== A0A287NVR9 (14_3_3 domain-containing protein), Hordeum vulgare ==

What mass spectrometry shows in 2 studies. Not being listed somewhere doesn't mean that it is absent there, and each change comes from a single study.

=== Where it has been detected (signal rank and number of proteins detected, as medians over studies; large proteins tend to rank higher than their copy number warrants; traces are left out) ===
root  #250 of 1900 (1 study)
shoot  #250 of 1800 (1 study)
root tip  #570 of 3900 (1 study)

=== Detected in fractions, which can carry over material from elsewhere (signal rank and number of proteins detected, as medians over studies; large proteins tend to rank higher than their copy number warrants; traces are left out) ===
root tip, chromosome-depleted fraction  #600 of 4200 (1 study)
root tip, chromosomes  #790 of 3400 (1 study)